**ELL3 (RNA polymerase II elongation factor ELL3) in Homo sapiens**

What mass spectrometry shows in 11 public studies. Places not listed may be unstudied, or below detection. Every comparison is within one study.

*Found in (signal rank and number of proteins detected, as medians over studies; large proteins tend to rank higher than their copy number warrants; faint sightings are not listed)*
NBL-S cells | #2200 of 3900 (1 study)
NLF cells | #2200 of 3600 (1 study)
Ramos cells | #3600 of 6800 (1 study)
22Rv1 cells | #4200 of 7300 (1 study)

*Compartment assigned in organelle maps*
nucleus | NCI-H2009 cells

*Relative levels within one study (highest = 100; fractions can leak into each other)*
SK-BR-3 cells 100, LCC2 cells 57, HCC1187 cells 55, HCC1954 cells 40, down to BT-549 cells 23
T47D cells 100, HCC1419 cells 61, HCC1143 cells 43, MCF7 cells 41, down to SUM149PT cells 31
MN-60 cells 100, COG-LL-319h cells 83, Kasumi-10 cells 72, MHH-CALL-3 cells 60, down to Jurkat cells 7
NBL-S cells 100, NLF cells 94, SH-SY5Y cells 50

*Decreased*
human HCT-116 colon cancer cells | CB039 (24 h) vs DMSO | quantified only in DMSO (n=4)
human HCT-116 colon cancer cells | CB093 (24 h) vs DMSO | quantified only in DMSO (n=4)
human MCF7 breast cancer cells | tamoxifen-resistant (TAMR) vs parental, both serum-starved and unstimulated | quantified only in parental 0 min (n=3)
human OCI-Ly18 diffuse large B cell lymphoma cells | EZH2 inhibitor vs DMSO | 2.4× (n=4)
human OCI-Ly18 diffuse large B cell lymphoma cells | DOT1L inhibitor plus EZH2 inhibitor vs DMSO | 2.3× (n=4)
human OCI-Ly8 diffuse large B cell lymphoma cells | DOT1L inhibitor plus EZH2 inhibitor vs DMSO | 1.6× (n=4)
human SH-SY5Y neuroblastoma cells | heterozygous USP7 knockout vs wild type, undifferentiated | 5.3× (n=3)
human SH-SY5Y neuroblastoma cells | differentiated vs undifferentiated, wild type | quantified only in Undiff WT (n=3)

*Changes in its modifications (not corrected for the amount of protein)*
S218 phosphorylation (Q9HB65): human BL-2 Burkitt lymphoma cells | 30 min anti-IgM stimulation vs unstimulated, both with DMSO solvent | 1.7× higher (n=2)